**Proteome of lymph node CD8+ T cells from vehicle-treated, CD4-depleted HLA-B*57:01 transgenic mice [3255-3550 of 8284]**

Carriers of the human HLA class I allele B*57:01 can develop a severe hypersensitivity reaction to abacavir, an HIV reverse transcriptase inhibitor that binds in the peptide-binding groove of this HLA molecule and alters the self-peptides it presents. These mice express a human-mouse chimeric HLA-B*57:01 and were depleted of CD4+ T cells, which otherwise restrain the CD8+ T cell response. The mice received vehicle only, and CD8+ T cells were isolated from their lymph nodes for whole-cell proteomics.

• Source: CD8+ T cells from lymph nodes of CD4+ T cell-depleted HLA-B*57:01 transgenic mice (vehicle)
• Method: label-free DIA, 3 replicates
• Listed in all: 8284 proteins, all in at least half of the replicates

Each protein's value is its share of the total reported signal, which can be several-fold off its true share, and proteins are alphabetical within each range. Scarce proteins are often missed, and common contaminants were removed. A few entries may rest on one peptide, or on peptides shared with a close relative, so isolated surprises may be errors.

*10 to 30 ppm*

| gene | accession | description |
| --- | --- | --- |
| Abitram | Q80ZQ9 | Protein Abitram |
| Abtb3 | Q6GQW0 | Ankyrin repeat- and BTB/POZ domain-containing protein 3 |
| Acox3 | Q9EPL9 | Peroxisomal acyl-coenzyme A oxidase 3 |
| Agap3 | Q8VHH5 | Arf-GAP with GTPase, ANK repeat and PH domain-containing protein 3 |
| Als2cl | Q60I26 | ALS2 C-terminal-like protein |
| Ankle2 | Q6P1H6 | Ankyrin repeat and LEM domain-containing protein 2 |
| Arfgap1 | Q9EPJ9 | ADP-ribosylation factor GTPase-activating protein 1 |
| Arhgef3 | Q91X46 | Rho guanine nucleotide exchange factor 3 |
| Arl6ip4 | Q9JM93 | ADP-ribosylation factor-like protein 6-interacting protein 4 |
| Armc8 | Q9DBR3 | Armadillo repeat-containing protein 8 |
| Ate1 | Q9Z2A5 | Arginyl-tRNA--protein transferase 1 |
| Atf7ip | Q7TT18 | Activating transcription factor 7-interacting protein 1 |
| Atg16l1 | Q8C0J2 | Autophagy-related protein 16-1 |
| Atg5 | Q99J83 | Autophagy protein 5 |
| Atp2b1 | G5E829 | Plasma membrane calcium-transporting ATPase 1 |
| Atp6v0a2 | P15920 | V-type proton ATPase 116 kDa subunit a 2 |
| Atp6v0c | P63082 | V-type proton ATPase 16 kDa proteolipid subunit c |
| Baz1a | O88379 | Bromodomain adjacent to zinc finger domain protein 1A |
| Bbc3 | Q99ML1 | Bcl-2-binding component 3 |
| Bcl2l11 | O54918 | Bcl-2-like protein 11 |
| Birc2 | Q62210 | Baculoviral IAP repeat-containing protein 2 |
| Birc6 | O88738 | Dual E2 ubiquitin-conjugating enzyme/E3 ubiquitin-protein ligase BIRC6 |
| Bola1 | Q9D8S9 | BolA-like protein 1 |
| Brd1 | G5E8P1 | Bromodomain-containing protein 1 |
| Bri3bp | Q8BXV2 | BRI3-binding protein |
| C2cd5 | Q7TPS5 | C2 domain-containing protein 5 |
| Camk4 | P08414 | Calcium/calmodulin-dependent protein kinase type IV |
| Casp6 | O08738 | Caspase-6 |
| Cc2d1a | Q8K1A6 | Coiled-coil and C2 domain-containing protein 1A |
| Ccz1 | Q8C1Y8 | Vacuolar fusion protein CCZ1 homolog |
| Cd84 | Q18PI6 | SLAM family member 5 |
| Cdk6 | Q64261 | Cyclin-dependent kinase 6 |
| Cdk9 | Q99J95 | Cyclin-dependent kinase 9 |
| Cdkal1 | Q91WE6 | Threonylcarbamoyladenosine tRNA methylthiotransferase |
| Cebpz | P53569 | CCAAT/enhancer-binding protein zeta |
| Cenpc | P49452 | Centromere protein C |
| Cers2 | Q924Z4 | Ceramide synthase 2 |
| Chd1 | P40201 | Chromodomain-helicase-DNA-binding protein 1 |
| Chd1l | Q9CXF7 | Chromodomain-helicase-DNA-binding protein 1-like |
| Churc1 | Q6DG52 | Protein Churchill |
| Cic | Q924A2 | Protein capicua homolog |
| Clpb | Q60649 | Mitochondrial disaggregase |
| Cnot8 | Q9D8X5 | CCR4-NOT transcription complex subunit 8 |
| Cnot9 | Q9JKY0 | CCR4-NOT transcription complex subunit 9 |
| Cntrl | A2AL36 | Centriolin |
| Coa6 | Q8BGD8 | Cytochrome c oxidase assembly factor 6 homolog |
| Coil | Q5SU73 | Coilin |
| Commd10 | Q8JZY2 | COMM domain-containing protein 10 |
| Commd6 | Q3V4B5 | COMM domain-containing protein 6 |
| Coq3 | Q8BMS4 | Ubiquinone biosynthesis O-methyltransferase, mitochondrial |
| Cox15 | Q8BJ03 | Heme A synthase COX15 |
| Cox16 | Q9CR63 | Cytochrome c oxidase assembly protein COX16 homolog, mitochondrial |
| Cox6c | Q9CPQ1 | Cytochrome c oxidase subunit 6C |
| Cpm | Q80V42 | Carboxypeptidase M |
| Ctr9 | Q62018 | RNA polymerase-associated protein CTR9 homolog |
| Cux1 | P53564 | Homeobox protein cut-like 1 |
| Cytip | Q91VY6 | Cytohesin-interacting protein |
| Dap | Q91XC8 | Death-associated protein 1 |
| Dcakd | Q8BHC4 | Dephospho-CoA kinase domain-containing protein |
| Ddx20 | Q9JJY4 | Probable ATP-dependent RNA helicase DDX20 |
| Ddx59 | Q9DBN9 | Probable ATP-dependent RNA helicase DDX59 |
| Diablo | Q9JIQ3 | Diablo IAP-binding mitochondrial protein |
| Dmap1 | Q9JI44 | DNA methyltransferase 1-associated protein 1 |
| Dnajc19 | Q9CQV7 | Mitochondrial import inner membrane translocase subunit TIM14 |
| Dnajc5 | P60904 | DnaJ homolog subfamily C member 5 |
| Dpagt1 | P42867 | UDP-N-acetylglucosamine--dolichyl-phosphate N-acetylglucosaminephosphotransferase |
| Dstyk | Q6XUX1 | Dual serine/threonine and tyrosine protein kinase |
| Ehd4 | Q9EQP2 | EH domain-containing protein 4 |
| Ehmt2 | Q9Z148 | Histone-lysine N-methyltransferase EHMT2 |
| Eif2ak3 | Q9Z2B5 | Eukaryotic translation initiation factor 2-alpha kinase 3 |
| Elf1 | Q60775 | ETS-related transcription factor Elf-1 |
| Eno3 | P21550 | Beta-enolase |
| Ercc1 | P07903 | DNA excision repair protein ERCC-1 |
| Ergic3 | Q9CQE7 | Endoplasmic reticulum-Golgi intermediate compartment protein 3 |
| Ets1 | P27577 | Protein C-ets-1 |
| Exoc4 | O35382 | Exocyst complex component 4 |
| Faah | O08914 | Fatty-acid amide hydrolase 1 |
| Fadd | Q61160 | FAS-associated death domain protein |
| Faf1 | P54731 | FAS-associated factor 1 |
| Fam3c | Q91VU0 | Protein FAM3C |
| Fdx2 | Q9CPW2 | Ferredoxin-2, mitochondrial |
| Flot1 | O08917 | Flotillin-1 |
| Flot2 | Q60634 | Flotillin-2 |
| Fnbp4 | Q6ZQ03 | Formin-binding protein 4 |
| Fuca1 | Q99LJ1 | Tissue alpha-L-fucosidase |
| Fxr2 | Q9WVR4 | RNA-binding protein FXR2 |
| Gabpb1 | Q00420 | GA-binding protein subunit beta-1 |
| Ganc | Q8BVW0 | Neutral alpha-glucosidase C |
| Gatd1 | Q8BFQ8 | Glutamine amidotransferase-like class 1 domain-containing protein 1 |
| Gba1 | P17439 | Lysosomal acid glucosylceramidase |
| Gbp3 | Q61107 | Guanylate-binding protein 3 |
| Gbp5 | Q8CFB4 | Guanylate-binding protein 5 |
| Get4 | Q9D1H7 | Golgi to ER traffic protein 4 homolog |
| Ggct | Q9D7X8 | Gamma-glutamylcyclotransferase |
| Glyctk | Q8QZY2 | Glycerate kinase |
| Gpn1 | Q8VCE2 | GPN-loop GTPase 1 |
| Gramd4 | Q8CB44 | GRAM domain-containing protein 4 |
| Gtf3c2 | Q8BL74 | General transcription factor 3C polypeptide 2 |
| Gtf3c5 | Q8R2T8 | General transcription factor 3C polypeptide 5 |
| H2-T23 | P06339 | H-2 class I histocompatibility antigen, D-37 alpha chain |
| Hgsnat | Q3UDW8 | Heparan-alpha-glucosaminide N-acetyltransferase |
| Hibadh | Q99L13 | 3-hydroxyisobutyrate dehydrogenase, mitochondrial |
| Hmbs | P22907 | Porphobilinogen deaminase |
| Hscb | Q8K3A0 | Iron-sulfur cluster co-chaperone protein HscB |
| Hsf1 | P38532 | Heat shock factor protein 1 |
| Hspa2 | P17156 | Heat shock-related 70 kDa protein 2 |
| Hykk | Q5U5V2 | Hydroxylysine kinase |
| Idi1 | P58044 | Isopentenyl-diphosphate Delta-isomerase 1 |
| Ifi208 | Q3V3Q4 | Interferon-activable protein 208 |
| Ift25 | Q9D6H2 | Intraflagellar transport protein 25 homolog |
| Ikbke | Q9R0T8 | Inhibitor of nuclear factor kappa-B kinase subunit epsilon |
| Ing5 | Q9D8Y8 | Inhibitor of growth protein 5 |
| Irag2 | Q60664 | Inositol 1,4,5-triphosphate receptor associated 2 |
| Irf1 | P15314 | Interferon regulatory factor 1 |
| Kat8 | Q9D1P2 | Histone acetyltransferase KAT8 |
| Kctd10 | Q922M3 | BTB/POZ domain-containing adapter for CUL3-mediated RhoA degradation protein 3 |
| Kif1b | Q60575 | Kinesin-like protein KIF1B |
| Kif21b | Q9QXL1 | Kinesin-like protein KIF21B |
| Klhdc4 | Q921I2 | Kelch domain-containing protein 4 |
| Kmt5a | Q2YDW7 | N-lysine methyltransferase KMT5A |
| Lamp2 | P17047 | Lysosome-associated membrane glycoprotein 2 |
| Lime1 | Q9EQR5 | Lck-interacting transmembrane adapter 1 |
| Llph | Q9D945 | Protein LLP homolog |
| Lrpap1 | P55302 | Alpha-2-macroglobulin receptor-associated protein |
| Lrrc40 | Q9CRC8 | Leucine-rich repeat-containing protein 40 |
| LRWD1 | Q8BUI3 | Leucine-rich repeat and WD repeat-containing protein 1 |
| Lsg1 | Q3UM18 | Large subunit GTPase 1 homolog |
| Maea | Q4VC33 | E3 ubiquitin-protein transferase MAEA |
| Man2b1 | O09159 | Lysosomal alpha-mannosidase |
| Man2b2 | O54782 | Epididymis-specific alpha-mannosidase |
| Map2k5 | Q9WVS7 | Dual specificity mitogen-activated protein kinase kinase 5 |
| Map4k2 | Q61161 | Mitogen-activated protein kinase kinase kinase kinase 2 |
| Mcur1 | Q9CXD6 | Mitochondrial calcium uniporter regulator 1 |
| Mdc1 | Q5PSV9 | Mediator of DNA damage checkpoint protein 1 |
| Mecr | Q9DCS3 | Enoyl-[acyl-carrier-protein] reductase, mitochondrial |
| Med23 | Q80YQ2 | Mediator of RNA polymerase II transcription subunit 23 |
| Mepce | Q8K3A9 | 7SK snRNA methylphosphate capping enzyme |
| Mif4gd | Q3UBZ5 | MIF4G domain-containing protein |
| Mitd1 | Q8VDV8 | MIT domain-containing protein 1 |
| Mmab | Q9D273 | Corrinoid adenosyltransferase MMAB |
| Mocs2 | Q9Z224 | Molybdopterin synthase sulfur carrier subunit |
| Mrpl15 | Q9CPR5 | Large ribosomal subunit protein uL15m |
| Mrpl16 | Q99N93 | Large ribosomal subunit protein uL16m |
| Mrpl2 | Q9D773 | Large ribosomal subunit protein uL2m |
| Mrpl3 | Q99N95 | Large ribosomal subunit protein uL3m |
| Mrpl38 | Q8K2M0 | Large ribosomal subunit protein mL38 |
| Mrpl53 | Q9D1H8 | Large ribosomal subunit protein mL53 |
| Mrps10 | Q80ZK0 | Small ribosomal subunit protein uS10m |
| Mrps14 | Q9CR88 | Small ribosomal subunit protein uS14m |
| Mrps21 | P58059 | Small ribosomal subunit protein bS21m |
| Mrps27 | Q8BK72 | Small ribosomal subunit protein mS27 |
| Msantd2 | Q6NZR2 | Myb/SANT-like DNA-binding domain-containing protein 2 |
| Mtpap | Q9D0D3 | Poly(A) RNA polymerase, mitochondrial |
| Mtrf1l | Q8BJU9 | Peptide chain release factor 1-like, mitochondrial |
| Myo18a | Q9JMH9 | Unconventional myosin-XVIIIa |
| Nbeal2 | Q6ZQA0 | Neurobeachin-like protein 2 |
| Ncln | Q8VCM8 | BOS complex subunit NCLN |
| Ndufa3 | Q9CQ91 | NADH dehydrogenase [ubiquinone] 1 alpha subcomplex subunit 3 |
| Ndufaf1 | Q9CWX2 | Complex I intermediate-associated protein 30, mitochondrial |
| Nol12 | Q8BG17 | Nucleolar protein 12 |
| Npc1 | O35604 | NPC intracellular cholesterol transporter 1 |
| Nrbf2 | Q8VCQ3 | Nuclear receptor-binding factor 2 |
| Nsmce3 | Q9CPR8 | Non-structural maintenance of chromosomes element 3 homolog |
| Nsun5 | Q8K4F6 | 28S rRNA (cytosine-C(5))-methyltransferase |
| Nvl | Q9DBY8 | Nuclear valosin-containing protein-like |
| P10404 | P10404 | MLV-related proviral Env polyprotein |
| Pam16 | Q9CQV1 | Mitochondrial import inner membrane translocase subunit TIM16 |
| Pank4 | Q80YV4 | 4'-phosphopantetheine phosphatase |
| Parp9 | Q8CAS9 | Protein mono-ADP-ribosyltransferase PARP9 |
| Pcnp | Q6P8I4 | PEST proteolytic signal-containing nuclear protein |
| Pcnt | P48725 | Pericentrin |
| Pdxp | P60487 | Chronophin |
| Peli1 | Q8C669 | E3 ubiquitin-protein ligase pellino homolog 1 |
| Pex11b | Q9Z210 | Peroxisomal membrane protein 11B |
| Pgm2l1 | Q8CAA7 | Glucose 1,6-bisphosphate synthase |
| Pigk | Q9CXY9 | GPI-anchor transamidase |
| Pigs | Q6PD26 | GPI-anchor transamidase component PIGS |
| Pik3r4 | Q8VD65 | Phosphoinositide 3-kinase regulatory subunit 4 |
| Plekhf2 | Q91WB4 | Pleckstrin homology domain-containing family F member 2 |
| Pola2 | P33611 | DNA polymerase alpha subunit B |
| Pold2 | O35654 | DNA polymerase delta subunit 2 |
| Polr1a | O35134 | DNA-directed RNA polymerase I subunit RPA1 |
| Polr1c | P52432 | DNA-directed RNA polymerases I and III subunit RPAC1 |
| Polr1f | Q78WZ7 | DNA-directed RNA polymerase I subunit RPA43 |
| Polr3f | Q921X6 | DNA-directed RNA polymerase III subunit RPC6 |
| Pop5 | Q9DB28 | Ribonuclease P/MRP protein subunit POP5 |
| Ppp1r12c | Q3UMT1 | Protein phosphatase 1 regulatory subunit 12C |
| Ppp1r13b | Q62415 | Apoptosis-stimulating of p53 protein 1 |
| Ppp4r2 | Q0VGB7 | Serine/threonine-protein phosphatase 4 regulatory subunit 2 |
| Prdx4 | O08807 | Peroxiredoxin-4 |
| Prkca | P20444 | Protein kinase C alpha type |
| Ptcd2 | Q8R3K3 | Pentatricopeptide repeat-containing protein 2, mitochondrial |
| Ptdss1 | Q99LH2 | Phosphatidylserine synthase 1 |
| Ptrhd1 | D3Z4S3 | Putative peptidyl-tRNA hydrolase PTRHD1 |
| Pum2 | Q80U58 | Pumilio homolog 2 |
| Pwp1 | Q99LL5 | Periodic tryptophan protein 1 homolog |
| Q8R3Y5 | Q8R3Y5 | Uncharacterized protein C19orf47 homolog |
| Rab19 | P35294 | Ras-related protein Rab-19 |
| Rab3gap1 | Q80UJ7 | Rab3 GTPase-activating protein catalytic subunit |
| Rab43 | Q8CG50 | Ras-related protein Rab-43 |
| Rad18 | Q9QXK2 | E3 ubiquitin-protein ligase RAD18 |
| Raf1 | Q99N57 | RAF proto-oncogene serine/threonine-protein kinase |
| Ramac | Q9CQY2 | RNA guanine-N7 methyltransferase activating subunit |
| Rap2a | Q80ZJ1 | Ras-related protein Rap-2a |
| Rasa2 | P58069 | Ras GTPase-activating protein 2 |
| Rbck1 | Q9WUB0 | RanBP-type and C3HC4-type zinc finger-containing protein 1 |
| Rbl2 | Q64700 | Retinoblastoma-like protein 2 |
| Retreg3 | Q9CQV4 | Reticulophagy regulator 3 |
| Rif1 | Q6PR54 | Telomere-associated protein RIF1 |
| Rnasel | Q05921 | 2-5A-dependent ribonuclease |
| Rnf214 | Q8BFU3 | RING finger protein 214 |
| Rnf31 | Q924T7 | E3 ubiquitin-protein ligase RNF31 |
| Rock2 | P70336 | Rho-associated protein kinase 2 |
| Rps6ka5 | Q8C050 | Ribosomal protein S6 kinase alpha-5 |
| Rpusd2 | Q149F1 | Pseudouridylate synthase RPUSD2 |
| Rpusd4 | Q9CWX4 | Pseudouridylate synthase RPUSD4, mitochondrial |
| Rras | P10833 | Ras-related protein R-Ras |
| Scml4 | Q80VG1 | Sex comb on midleg-like protein 4 |
| Scrn2 | Q8VCA8 | Secernin-2 |
| Sdad1 | Q80UZ2 | Protein SDA1 homolog |
| Sdf2 | Q9DCT5 | Stromal cell-derived factor 2 |
| Sec63 | Q8VHE0 | Translocation protein SEC63 homolog |
| Sephs2 | P97364 | Selenide, water dikinase 2 |
| Sfswap | Q3USH5 | Splicing factor, suppressor of white-apricot homolog |
| Sh3bgrl3 | Q91VW3 | SH3 domain-binding glutamic acid-rich-like protein 3 |
| Shfl | Q8CAK3 | Shiftless antiviral inhibitor of ribosomal frameshifting protein homolog |
| Shoc2 | O88520 | Leucine-rich repeat protein SHOC-2 |
| Slk | O54988 | STE20-like serine/threonine-protein kinase |
| Smc6 | Q924W5 | Structural maintenance of chromosomes protein 6 |
| Smg7 | Q5RJH6 | Nonsense-mediated mRNA decay factor SMG7 |
| Smim11 | Q99J19 | Small integral membrane protein 11 |
| Sos1 | Q62245 | Son of sevenless homolog 1 |
| Spata13 | Q5DU57 | Spermatogenesis-associated protein 13 |
| Srd5a3 | Q9WUP4 | Polyprenal reductase |
| St6gal1 | Q64685 | Beta-galactoside alpha-2,6-sialyltransferase 1 |
| Stat2 | Q9WVL2 | Signal transducer and activator of transcription 2 |
| Stk39 | Q9Z1W9 | STE20/SPS1-related proline-alanine-rich protein kinase |
| Supt4h1a/Supt4h1b | P63271 | Transcription elongation factor SPT4-A |
| Syvn1 | Q9DBY1 | E3 ubiquitin-protein ligase synoviolin |
| Szrd1 | Q6NXN1 | SUZ RNA-binding domain-containing |
| Taf10 | Q8K0H5 | Transcription initiation factor TFIID subunit 10 |
| Tbc1d5 | Q80XQ2 | TBC1 domain family member 5 |
| Tbcd | Q8BYA0 | Tubulin-specific chaperone D |
| Tbk1 | Q9WUN2 | Serine/threonine-protein kinase TBK1 |
| Tent4b | Q68ED3 | Terminal nucleotidyltransferase 4B |
| Tespa1 | Q3U132 | Protein TESPA1 |
| Tex10 | Q3URQ0 | Testis-expressed protein 10 |
| Tex264 | E9Q137 | Testis-expressed protein 264 homolog |
| Tex30 | Q3TUU5 | Testis-expressed protein 30 |
| Tfrc | Q62351 | Transferrin receptor protein 1 |
| Thoc3 | Q8VE80 | THO complex subunit 3 |
| Thtpa | Q8JZL3 | Thiamine-triphosphatase |
| Timm22 | Q9CQ85 | Mitochondrial import inner membrane translocase subunit Tim22 |
| Tmem256 | Q5F285 | Transmembrane protein 256 |
| Tmem87a | Q8BXN9 | Transmembrane protein 87A |
| Tmem9b | Q9JJR8 | Transmembrane protein 9B |
| Tmx2 | Q9D710 | Thioredoxin-related transmembrane protein 2 |
| Trappc1 | Q5NCF2 | Trafficking protein particle complex subunit 1 |
| Trim34a | Q99PP6 | E3 ubiquitin-protein ligase TRIM34A |
| Trmt1 | Q3TX08 | tRNA (guanine(26)-N(2))-dimethyltransferase |
| Trmt2a | Q8BNV1 | tRNA (uracil-5-)-methyltransferase homolog A |
| Tspan14 | Q8QZY6 | Tetraspanin-14 |
| Ttpal | Q9D3D0 | Alpha-tocopherol transfer protein-like |
| Tubb2b | Q9CWF2 | Tubulin beta-2B chain |
| Tut7 | Q5BLK4 | Terminal uridylyltransferase 7 |
| Txlna | Q6PAM1 | Alpha-taxilin |
| Txndc17 | Q9CQM5 | Thioredoxin domain-containing protein 17 |
| Txnrd2 | Q9JLT4 | Thioredoxin reductase 2, mitochondrial |
| Ube2c | Q9D1C1 | Ubiquitin-conjugating enzyme E2 C |
| Ube2e3/Ube2e2 | P52483 | Ubiquitin-conjugating enzyme E2 E3 |
| Ube2j1 | Q9JJZ4 | Ubiquitin-conjugating enzyme E2 J1 |
| Ube2r2 | Q6ZWZ2 | Ubiquitin-conjugating enzyme E2 R2 |
| Ubqln1 | Q8R317 | Ubiquilin-1 |
| Ubr2 | Q6WKZ8 | E3 ubiquitin-protein ligase UBR2 |
| Ubr7 | Q8BU04 | Putative E3 ubiquitin-protein ligase UBR7 |
| Ubxn6 | Q99PL6 | UBX domain-containing protein 6 |
| Ugcg | O88693 | Ceramide glucosyltransferase |
| Vps37b | Q8R0J7 | Vacuolar protein sorting-associated protein 37B |
| Vwa8 | Q8CC88 | von Willebrand factor A domain-containing protein 8 |
| Washc4 | Q3UMB9 | WASH complex subunit 4 |
| Washc5 | Q8C2E7 | WASH complex subunit 5 |
| Wdr11 | Q8K1X1 | WD repeat-containing protein 11 |
| Wdr18 | Q4VBE8 | WD repeat-containing protein 18 |
| Wdr48 | Q8BH57 | WD repeat-containing protein 48 |
| Wdr81 | Q5ND34 | WD repeat-containing protein 81 |
| Whr1 | Q9JHN8 | Winged helix repair factor 1 |
| Wls | Q6DID7 | Protein wntless homolog |
| Yeats2 | Q3TUF7 | YEATS domain-containing protein 2 |
| Yipf4 | Q8C407 | Protein YIPF4 |
| Yipf5 | Q9EQQ2 | Protein YIPF5 |
| Zc3h15 | Q3TIV5 | Zinc finger CCCH domain-containing protein 15 |
| Zdhhc20 | Q5Y5T1 | Palmitoyltransferase ZDHHC20 |
| Zfpm1 | O35615 | Zinc finger protein ZFPM1 |
| Zfr | O88532 | Zinc finger RNA-binding protein |
| Zfyve26 | Q5DU37 | Zinc finger FYVE domain-containing protein 26 |
| Znf800 | Q0VEE6 | Zinc finger protein 800 |